Cycloheximide versus no inhibitor during 4.5 h anti-CD3 restimulation of wild-type mouse cytotoxic T lymphocytes

Wild-type effector CD8+ T cells were restimulated on plate-bound anti-CD3 for 4.5 h, with or without cycloheximide. Cycloheximide stalls ribosomes and blocks all new cytosolic protein synthesis. Proteins that TCR signalling induces, and proteins that turn over quickly, are therefore expected to be lower with the drug.

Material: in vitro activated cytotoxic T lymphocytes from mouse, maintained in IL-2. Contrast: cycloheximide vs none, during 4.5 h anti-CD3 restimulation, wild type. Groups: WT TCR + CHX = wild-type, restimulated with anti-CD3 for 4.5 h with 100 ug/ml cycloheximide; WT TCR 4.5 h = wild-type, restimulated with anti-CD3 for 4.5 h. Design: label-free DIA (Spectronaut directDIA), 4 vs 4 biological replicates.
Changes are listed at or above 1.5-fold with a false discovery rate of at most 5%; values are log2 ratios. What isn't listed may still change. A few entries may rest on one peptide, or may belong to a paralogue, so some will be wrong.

Of 6718 proteins compared, 2 were higher and 241 lower in “WT TCR + CHX” than in “WT TCR 4.5 h”.

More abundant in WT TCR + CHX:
symbol	accession	protein_name	log2_ratio	q
Prpf39	Q8K2Z2	Pre-mRNA-processing factor 39	+0.9	6e-05
Tmem147	Q9CQG6	BOS complex subunit TMEM147	+0.9	0.04

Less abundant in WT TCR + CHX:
gene	protein_id	description	log2_ratio	q
Il10	P18893	Interleukin-10	-9.0	0.006
Ccnd2	P30280	G1/S-specific cyclin-D2	-8.1	8e-05
Ccl4	P14097	C-C motif chemokine 4	-7.4	3e-05
Xcl1	P47993	Lymphotactin	-6.9	0.004
Furin	P23188	Furin	-6.8	0.0006
Ifng	P01580	Interferon gamma	-6.2	3e-05
Tnfsf14	Q9QYH9	Tumor necrosis factor ligand superfamily member 14	-5.8	0.004
Zfp36l1	P23950	mRNA decay activator protein ZFP36L1	-5.6	0.01
Ccl1	P10146	C-C motif chemokine 1	-5.5	2e-05
Rgcc	Q9DBX1	Regulator of cell cycle RGCC	-5.4	3e-05
Ccl3	P10855	C-C motif chemokine 3	-5.3	0.0001
Nr4a3	Q9QZB6	Nuclear receptor subfamily 4 group A member 3	-5.3	0.006
Mmadhc	Q99LS1	Cobalamin trafficking protein CblD	-5.2	0.004
Srxn1	Q9D975	Sulfiredoxin-1	-5.0	0.005
Csf2	P01587	Granulocyte-macrophage colony-stimulating factor	-4.9	0.0005
Lta	P09225	Lymphotoxin-alpha	-4.7	0.0009
Egr3	P43300	Early growth response protein 3	-4.7	0.03
Ndfip1	Q8R0W6	NEDD4 family-interacting protein 1	-4.6	0.0002
Odc1	P00860	Ornithine decarboxylase	-4.5	6e-05
Cst3	P21460	Cystatin-C	-4.4	2e-05
Ctla4	P09793	Cytotoxic T-lymphocyte protein 4	-4.1	2e-05
Gabarapl1	Q8R3R8	Gamma-aminobutyric acid receptor-associated protein-like 1	-4.0	0.02
Usp37	Q8C0R0	Ubiquitin carboxyl-terminal hydrolase 37	-3.7	0.03
Irf8	P23611	Interferon regulatory factor 8	-3.5	4e-05
Crabp2	P22935	Cellular retinoic acid-binding protein 2	-3.5	0.01
Dnaaf2	Q8BPI1	Protein kintoun	-3.5	2e-05
Tnfsf9	P41274	Tumor necrosis factor ligand superfamily member 9	-3.4	0.002
Spp1	P10923	Osteopontin	-3.3	0.04
Srgn	P13609	Serglycin	-3.3	0.005
Kdm6b	Q5NCY0	Lysine-specific demethylase 6B	-3.3	0.04
Q3TEI4	Q3TEI4	Uncharacterized protein C15orf39 homolog	-3.2	0.006
Cebpb	P28033	CCAAT/enhancer-binding protein beta	-3.2	0.001
Nfkbia	Q9Z1E3	NF-kappa-B inhibitor alpha	-3.0	0.007
B4galt5	Q9JMK0	Beta-1,4-galactosyltransferase 5	-3.0	0.003
Spin4	Q8K1L2	Spindlin-4	-2.9	0.002
Tgoln1/Tgoln2	Q62313	Trans-Golgi network integral membrane protein 1	-2.9	0.005
Nr4a2	Q06219	Nuclear receptor subfamily 4 group A member 2	-2.9	0.007
Junb	P09450	Transcription factor JunB	-2.9	0.0007
Ccndbp1	Q3TVC7	Cyclin-D1-binding protein 1	-2.8	0.008
Hmgcr	Q01237	3-hydroxy-3-methylglutaryl-coenzyme A reductase	-2.8	0.01
Pdcd1	Q02242	Programmed cell death protein 1	-2.8	0.0006
Il4r	P16382	Interleukin-4 receptor subunit alpha	-2.7	0.02
Tagap1	P0CAX8	T-cell activation GTPase-activating protein 1	-2.6	0.0005
Nr4a1	P12813	Nuclear receptor subfamily 4 group A member 1	-2.6	0.03
Chst11	Q9JME2	Carbohydrate sulfotransferase 11	-2.6	0.009
Il2rg	P34902	Cytokine receptor common subunit gamma	-2.5	2e-05
Mcl1	P97287	Induced myeloid leukemia cell differentiation protein Mcl-1 homolog	-2.4	0.001
Lif	P09056	Leukemia inhibitory factor	-2.4	0.0007
Lilrb4a	Q64281	Leukocyte immunoglobulin-like receptor subfamily B member 4A	-2.4	0.02
Adam8	Q05910	Disintegrin and metalloproteinase domain-containing protein 8	-2.3	0.0004
Pclaf	Q9CQX4	PCNA-associated factor	-2.3	0.0006
Tnfrsf9	P20334	Tumor necrosis factor receptor superfamily member 9	-2.3	2e-05
Grpel2	O88396	GrpE protein homolog 2, mitochondrial	-2.3	0.002
Gata3	P23772	Trans-acting T-cell-specific transcription factor GATA-3	-2.3	0.02
Itk	Q03526	Tyrosine-protein kinase ITK/TSK	-2.2	0.002
Il2	P04351	Interleukin-2	-2.2	0.03
Cdca7	Q9D0M2	Cell division cycle-associated protein 7	-2.2	0.006
Trim35	Q8C006	E3 ubiquitin-protein ligase TRIM35	-2.1	0.003
Ucp2	P70406	Dicarboxylate carrier UCP2	-2.1	0.009
Batf	O35284	Basic leucine zipper transcriptional factor ATF-like	-2.0	0.006
Cdkn1a	P39689	Cyclin-dependent kinase inhibitor 1	-2.0	6e-05
Rlim	Q9WTV7	E3 ubiquitin-protein ligase RLIM	-2.0	0.002
Fbxw8	Q8BIA4	F-box/WD repeat-containing protein 8	-2.0	0.001
Cyba	Q61462	Cytochrome b-245 light chain	-2.0	0.0002
Chchd2	Q9D1L0	Coiled-coil-helix-coiled-coil-helix domain-containing protein 2	-1.9	6e-05
Gfi1b/Gfi1	O70237	Zinc finger protein Gfi-1b	-1.9	0.001
Tagap	B2RWW0	T-cell activation Rho GTPase-activating protein	-1.9	0.0008
Gem	P55041	GTP-binding protein GEM	-1.9	0.001
Epha2	Q03145	Ephrin type-A receptor 2	-1.8	0.05
Hmox1	P14901	Heme oxygenase 1	-1.8	0.004
Maff	O54791	Transcription factor MafF	-1.8	0.001
Klhl9	Q6ZPT1	Kelch-like protein 9	-1.8	0.04
Tbx21	Q9JKD8	T-box transcription factor TBX21	-1.8	0.0007
Fbxo11	Q7TPD1	F-box only protein 11	-1.8	0.001
Sinhcaf	Q8C8M1	SIN3-HDAC complex-associated factor	-1.7	0.001
Tmem128	Q9CZB9	Transmembrane protein 128	-1.7	0.002
Mfge8	P21956	Lactadherin	-1.6	0.03
Zkscan1	Q8BGS3	Zinc finger protein with KRAB and SCAN domains 1	-1.6	0.02
Serf2	P84102	Small EDRK-rich factor 2	-1.6	0.002
Tnfsf11	O35235	Tumor necrosis factor ligand superfamily member 11	-1.6	0.01
Etv3	Q8R4Z4	ETS translocation variant 3	-1.6	0.004
Nab2	Q61127	NGFI-A-binding protein 2	-1.6	3e-05
Jak1	P52332	Tyrosine-protein kinase JAK1	-1.6	0.005
Ifrd1	P19182	Interferon-related developmental regulator 1	-1.6	0.0007
Q99KU6	Q99KU6	Bombesin receptor-activated protein C6orf89 homolog	-1.6	0.02
Gse1	Q3U3C9	Genetic suppressor element 1	-1.6	0.004
Ube2s	Q921J4	Ubiquitin-conjugating enzyme E2 S	-1.5	0.004
Notch1	Q01705	Neurogenic locus notch homolog protein 1	-1.5	0.002
Timm17a	Q9Z0V8	Mitochondrial import inner membrane translocase subunit Tim17-A	-1.5	0.009
Txnip	Q8BG60	Thioredoxin-interacting protein	-1.5	0.01
Ccnd3	P30282	G1/S-specific cyclin-D3	-1.5	0.04
Icam1	P13597	Intercellular adhesion molecule 1	-1.5	3e-05
Traf1	P39428	TNF receptor-associated factor 1	-1.5	8e-05
Cish	Q62225	Cytokine-inducible SH2-containing protein	-1.5	0.004
Laptm5	Q61168	Lysosomal-associated transmembrane protein 5	-1.5	0.001
Epsti1	Q8VDI1	Epithelial-stromal interaction protein 1	-1.5	0.006
Tnfrsf4	P47741	Tumor necrosis factor receptor superfamily member 4	-1.5	0.01
Tmem59	Q9QY73	Transmembrane protein 59	-1.5	0.03
Mlf2	Q99KX1	Myeloid leukemia factor 2	-1.5	0.0004
Dusp11	Q6NXK5	RNA/RNP complex-1-interacting phosphatase	-1.4	0.007
Hspa13	Q8BM72	Heat shock 70 kDa protein 13	-1.4	0.04
Cdc20	Q9JJ66	Cell division cycle protein 20 homolog	-1.4	0.0004
Clk4	O35493	Dual specificity protein kinase CLK4	-1.4	0.03
Cd27	P41272	CD27 antigen	-1.4	0.003
Arf2	Q8BSL7	ADP-ribosylation factor 2	-1.4	0.02
Sesn2	P58043	Sestrin-2	-1.3	0.002
Nek6	Q9ES70	Serine/threonine-protein kinase Nek6	-1.3	0.003
Rrn3	B2RS91	RNA polymerase I-specific transcription initiation factor RRN3	-1.3	0.002
Havcr2	Q8VIM0	Hepatitis A virus cellular receptor 2 homolog	-1.3	0.02
Eurl	Q9D7G4	Protein EURL homolog	-1.3	0.008
E2f3	O35261	Transcription factor E2F3	-1.3	0.05
Rtf2	Q99K95	Replication termination factor 2	-1.3	0.0005
Rel	P15307	Proto-oncogene c-Rel	-1.3	0.0009
P10404	P10404	MLV-related proviral Env polyprotein	-1.3	0.02
Fosl2	P47930	Fos-related antigen 2	-1.3	0.0004
Marchf6	Q6ZQ89	E3 ubiquitin-protein ligase MARCHF6	-1.3	0.03
Rrad	O88667	GTP-binding protein RAD	-1.2	0.03
Bcl2l11	O54918	Bcl-2-like protein 11	-1.2	0.03
Paat	Q9D2Q3	ATPase PAAT	-1.2	0.001
Ets1	P27577	Protein C-ets-1	-1.2	0.004
Rnf145	Q5SWK7	RING finger protein 145	-1.2	0.03
Plek	Q9JHK5	Pleckstrin	-1.2	0.02
Fpgs	P48760	Folylpolyglutamate synthase, mitochondrial	-1.2	0.02
Usp1	Q8BJQ2	Ubiquitin carboxyl-terminal hydrolase 1	-1.2	0.02
Selenos	Q9BCZ4	Selenoprotein S	-1.2	0.009
Klhdc2	Q4G5Y1	Kelch domain-containing protein 2	-1.2	0.01
Atp6ap1	Q9R1Q9	V-type proton ATPase subunit S1	-1.2	0.02
Mafk	Q61827	Transcription factor MafK	-1.2	0.004
Fdft1	P53798	Squalene synthase	-1.2	0.02
Cd82	P40237	CD82 antigen	-1.2	8e-05
Eif1	P48024	Eukaryotic translation initiation factor 1	-1.2	0.01
Bhlhe40	O35185	Class E basic helix-loop-helix protein 40	-1.2	0.001
Gnl3l	Q6PGG6	Guanine nucleotide-binding protein-like 3-like protein	-1.2	0.002
Slc20a1	Q61609	Sodium-dependent phosphate transporter 1	-1.2	0.01
B2m	P01887	Beta-2-microglobulin	-1.1	8e-05
Armc5	Q5EBP3	Armadillo repeat-containing protein 5	-1.1	0.04
Rnf115	Q9D0C1	E3 ubiquitin-protein ligase RNF115	-1.1	0.002
Mrfap1	Q9CQL7	MORF4 family-associated protein 1	-1.1	0.001
Serinc1	Q9QZI8	Serine incorporator 1	-1.1	0.02
Pnpla2	Q8BJ56	Patatin-like phospholipase domain-containing protein 2	-1.1	0.008
Etnk1	Q9D4V0	Ethanolamine kinase 1	-1.1	0.002
Llph	Q9D945	Protein LLP homolog	-1.1	0.01
Rhbdf2	Q80WQ6	Inactive rhomboid protein 2	-1.1	0.002
Morf4l1	P60762	Mortality factor 4-like protein 1	-1.1	0.02
Nab1	Q61122	NGFI-A-binding protein 1	-1.1	0.003
Swi5	Q8K3D3	DNA repair protein SWI5 homolog	-1.1	0.03
Bltp3b	A2RSJ4	Bridge-like lipid transfer protein family member 3B	-1.1	0.05
Tdg	P56581	G/T mismatch-specific thymine DNA glycosylase	-1.1	0.003
Jun	P05627	Transcription factor Jun	-1.1	0.02
Rreb1	Q3UH06	Ras-responsive element-binding protein 1	-1.1	0.04
Ubl5	Q9EPV8	Ubiquitin-like protein 5	-1.0	0.0004
Asf1b	Q9DAP7	Histone chaperone ASF1B	-1.0	0.003
Mbp	P04370	Myelin basic protein	-1.0	0.03
Eif1b	Q9CXU9	Eukaryotic translation initiation factor 1b	-1.0	0.002
Aebp2	Q9Z248	Zinc finger protein AEBP2	-1.0	0.003
Dnmt3a	O88508	DNA (cytosine-5)-methyltransferase 3A	-1.0	0.004
Cd96	Q3U0X8	T-cell surface protein tactile	-1.0	0.03
Slamf1	Q9QUM4	Signaling lymphocytic activation molecule	-1.0	0.04
Isg15	Q64339	Ubiquitin-like protein ISG15	-1.0	0.03
Relb	Q04863	Transcription factor RelB	-1.0	0.02
Dusp4	Q8BFV3	Dual specificity protein phosphatase 4	-1.0	0.01
Romo1	P60603	Reactive oxygen species modulator 1	-1.0	0.007
Nop53	Q8BK35	Ribosome biogenesis protein NOP53	-1.0	0.002
Cd69	P37217	Early activation antigen CD69	-1.0	0.0005
Arl4c	P61208	ADP-ribosylation factor-like protein 4C	-1.0	0.04
Ctla2a	P12399	Protein CTLA-2-alpha	-0.9	0.01
Kctd10	Q922M3	BTB/POZ domain-containing adapter for CUL3-mediated RhoA degradation protein 3	-0.9	0.004
Ldlr	P35951	Low-density lipoprotein receptor	-0.9	0.02
Cytip	Q91VY6	Cytohesin-interacting protein	-0.9	0.05
Tet2	Q4JK59	Methylcytosine dioxygenase TET2	-0.9	0.02
P01851	P01851	T-cell receptor beta-2 chain C region	-0.9	0.004
Amfr	Q9R049	E3 ubiquitin-protein ligase AMFR	-0.9	0.0004
Ly6e	Q64253	Lymphocyte antigen 6E	-0.9	0.02
Ube2b	P63147	Ubiquitin-conjugating enzyme E2 B	-0.9	0.02
Grap	Q9CX99	GRB2-related adapter protein	-0.9	0.02
Scd2	P13011	Stearoyl-CoA desaturase 2	-0.9	0.002
Pphln1	Q8K2H1	Periphilin-1	-0.9	0.04
Ubl3	Q9Z2M6	Ubiquitin-like protein 3	-0.9	0.01
Map1lc3b	Q9CQV6	Microtubule-associated protein 1 light chain 3 beta	-0.9	0.001
Csnk1d	Q9DC28	Casein kinase I isoform delta	-0.9	0.01
Txndc9	Q9CQ79	Thioredoxin domain-containing protein 9	-0.8	0.002
Cd37	Q61470	Leukocyte antigen CD37	-0.8	0.002
Fxyd5	P97808	FXYD domain-containing ion transport regulator 5	-0.8	0.03
Plscr1	Q9JJ00	Phospholipid scramblase 1	-0.8	0.005
Znhit3	Q9CQK1	Zinc finger HIT domain-containing protein 3	-0.8	0.02
Lag3	Q61790	Lymphocyte activation gene 3 protein	-0.8	0.03
Adarb1	Q91ZS8	Double-stranded RNA-specific editase 1	-0.8	0.04
Fbxw11	Q5SRY7	F-box/WD repeat-containing protein 11	-0.8	0.02
Sdhaf2	Q8C6I2	Succinate dehydrogenase assembly factor 2, mitochondrial	-0.8	0.02
Ambra1	A2AH22	Activating molecule in BECN1-regulated autophagy protein 1	-0.8	0.04
Dnajc15	Q78YY6	DnaJ homolog subfamily C member 15	-0.8	0.002
Ugcg	O88693	Ceramide glucosyltransferase	-0.8	0.05
Larp4	Q8BWW4	La-related protein 4	-0.8	0.004
Pros1	Q08761	Vitamin K-dependent protein S	-0.8	0.008
Uck2	Q99PM9	Uridine-cytidine kinase 2	-0.8	0.006
Orc6	Q9WUJ8	Origin recognition complex subunit 6	-0.8	0.006
Yrdc	Q3U5F4	Threonylcarbamoyl-AMP synthase	-0.7	0.001
Timm23	Q9WTQ8	Mitochondrial import inner membrane translocase subunit Tim23	-0.7	0.002
Slamf7	Q8BHK6	SLAM family member 7	-0.7	0.01
Isy1	Q69ZQ2	Pre-mRNA-splicing factor ISY1 homolog	-0.7	0.02
Hoxc8	P09025	Homeobox protein Hox-C8	-0.7	0.05
Marcksl1	P28667	MARCKS-related protein	-0.7	0.05
Bst2	Q8R2Q8	Bone marrow stromal antigen 2	-0.7	0.04
Edem1	Q925U4	ER degradation-enhancing alpha-mannosidase-like protein 1	-0.7	0.05
Sdcbp	O08992	Syntenin-1	-0.7	0.04
Slc25a30	Q9CR58	Kidney mitochondrial carrier protein 1	-0.7	0.04
Itgav	P43406	Integrin alpha-V	-0.7	0.0007
Pank3	Q8R2W9	Pantothenate kinase 3	-0.7	0.05
Trim16	Q99PP9	Tripartite motif-containing protein 16	-0.7	0.05
Spty2d1	Q68FG3	Protein SPT2 homolog	-0.7	0.002
Selenok	Q9JLJ1	Selenoprotein K	-0.7	0.01
Sqstm1	Q64337	Sequestosome-1	-0.7	0.009
Rrp1	P56183	Ribosomal RNA processing protein 1 homolog A	-0.7	0.0001
Cd3d	P04235	T-cell surface glycoprotein CD3 delta chain	-0.7	0.006
Cdk17	Q8K0D0	Cyclin-dependent kinase 17	-0.7	0.002
Tent2	Q91YI6	Poly(A) RNA polymerase GLD2	-0.7	0.04
Klf16	P58334	Krueppel-like factor 16	-0.7	0.02
Ankrd46	Q8BTZ5	Ankyrin repeat domain-containing protein 46	-0.7	0.04
Jak3	Q62137	Tyrosine-protein kinase JAK3	-0.6	0.007
Morf4l2	Q9R0Q4	Mortality factor 4-like protein 2	-0.6	0.02
Fhl2	O70433	Four and a half LIM domains protein 2	-0.6	0.04
Cks1b	P61025	Cyclin-dependent kinases regulatory subunit 1	-0.6	0.03
Etv6	P97360	Transcription factor ETV6	-0.6	0.02
Phf23	Q8BSN5	PHD finger protein 23	-0.6	0.005
Nmd3	Q99L48	60S ribosomal export protein NMD3	-0.6	0.05
Pomp	Q9CQT5	Proteasome maturation protein	-0.6	0.04
Rilpl2	Q99LE1	RILP-like protein 2	-0.6	0.01
Bcor	Q8CGN4	BCL-6 corepressor	-0.6	0.02
Ddx49	Q4FZF3	Probable ATP-dependent RNA helicase DDX49	-0.6	0.006

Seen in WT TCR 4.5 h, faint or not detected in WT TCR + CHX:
gene_name	protein_id	name	replicates_detected
Egr2	P08152	E3 SUMO-protein ligase EGR2	4/4
Btg1	P62325	Protein BTG1	4/4
Phlda1	Q62392	Pleckstrin homology-like domain family A member 1	4/4
Srebf2	Q3U1N2	Sterol regulatory element-binding protein 2	4/4
Rsrp1	Q3UC65	Arginine/serine-rich protein 1	4/4
Klf6	O08584	Krueppel-like factor 6	4/4
Il4	P07750	Interleukin-4	4/4
Bcl2a1	Q07440	Bcl-2-related protein A1	4/4
Kit	P05532	Mast/stem cell growth factor receptor Kit	4/4
Ddit4	Q9D3F7	DNA damage-inducible transcript 4 protein	4/4
Ifi203	O35368	Interferon-activable protein 203	4/4
Tnfrsf11b	O08712	Tumor necrosis factor receptor superfamily member 11B	4/4

Nearly all changes are decreases, covering TCR-induced cytokines and chemokines (IL-10, interferon gamma, Ccl1, Ccl3, Ccl4, Xcl1, GM-CSF) and transcription factors such as Egr2, Egr3 and Nr4a3. Short-lived proteins that are present even without restimulation also fall, including cyclin D2 and ornithine decarboxylase. These losses reflect missing new synthesis while normal turnover continues, not degradation induced by the drug.